Title: LAMA1 (Laminin subunit alpha 1), Bos taurus

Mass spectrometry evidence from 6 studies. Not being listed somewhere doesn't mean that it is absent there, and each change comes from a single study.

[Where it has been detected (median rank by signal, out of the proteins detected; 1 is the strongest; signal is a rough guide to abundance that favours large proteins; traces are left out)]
  testis	rank 330 of 4400 (1 study)
  cumulus cells	rank 580 of 2100 (1 study)
  arcuate nucleus	rank 1800 of 4300 (1 study)
  corpus luteum	rank 1100 of 1700 (1 study)
  granulosa cells	rank 1900 of 4100 (1 study)

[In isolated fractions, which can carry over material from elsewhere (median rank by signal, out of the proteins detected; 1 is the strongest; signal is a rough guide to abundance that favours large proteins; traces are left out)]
  ovarian cortex, decellularized extracellular matrix	rank 300 of 1900 (1 study)
  ovarian medulla, decellularized extracellular matrix	rank 580 of 2200 (1 study)

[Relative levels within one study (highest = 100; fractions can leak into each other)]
  ovarian cortex decellularized extracellular matrix 100, ovarian medulla decellularized extracellular matrix 55, oviduct decellularized extracellular matrix 6

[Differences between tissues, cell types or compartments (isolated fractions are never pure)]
  ovarian cortex vs ovarian medulla — Bos taurus decellularized extracellular matrix — 1.6x higher (n=10)